## Arabidopsis thaliana SNL2 – Paired amphipathic helix protein Sin3-like 2 [Q9LFQ3]

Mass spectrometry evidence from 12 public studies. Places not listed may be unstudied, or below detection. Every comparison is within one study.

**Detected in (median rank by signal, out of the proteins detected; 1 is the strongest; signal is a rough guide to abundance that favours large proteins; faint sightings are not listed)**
  shoot | no. 2700 of 4800 (2 studies, 1500 to 3900)
  seed | no. 4200 of 7800 (1 study)
  seedling | no. 4200 of 6100 (1 study)
  root | no. 5000 of 7800 (2 studies, 5000 to 5100)
  whole plant | no. 6300 of 10000 (1 study)

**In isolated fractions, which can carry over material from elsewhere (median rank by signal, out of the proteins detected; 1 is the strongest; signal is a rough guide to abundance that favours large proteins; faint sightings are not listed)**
  leaf nuclei, nuclear extract | no. 310 of 1600 (1 study)

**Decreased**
  72 h white light vs 0 h (etiolated) — whole seedlings of Arabidopsis thaliana Col-0 grown 3 days in the dark — 3.6× (n=3)
  96 h white light vs 0 h (etiolated) — whole seedlings of Arabidopsis thaliana Col-0 grown 3 days in the dark — 4.2× (n=3)

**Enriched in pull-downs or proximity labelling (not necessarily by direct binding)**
  TRB1-GFP pull-down vs EDS1-GFP background control — anti-GFP pull-downs from nuclei-enriched extracts of leaves of transgenic Arabidopsis thaliana plants — 4.1× (n=3)
  TRB3-GFP pull-down vs EDS1-GFP background control — anti-GFP pull-downs from nuclei-enriched extracts of leaves of transgenic Arabidopsis thaliana plants — 4.8× (n=3)
  YFP-RH3 pull-down vs untransformed control, Pst DC3000 (HopZ1a) inoculated — anti-GFP pull-downs from leaves of adult Arabidopsis thaliana plants inoculated with Pseudomonas syringae pv. tomato DC3000 (HopZ1a) — quantified only in RH3 HopZ1a (n=3)
  GBPL3-TurboID-3HA pull-down vs wild-type control pull-down — streptavidin pull-downs from biotin-treated 7-day-old Arabidopsis thaliana seedlings — quantified only in GBPL3 bait (n=2)
  AP1 pull-down vs YFP alone — GFP-trap pull-downs from nuclei of Arabidopsis thaliana shoot tissue — 3.9× (n=3)
  CHR4 pull-down vs YFP alone — GFP-trap pull-downs from nuclei of Arabidopsis thaliana shoot tissue — 5× (n=3)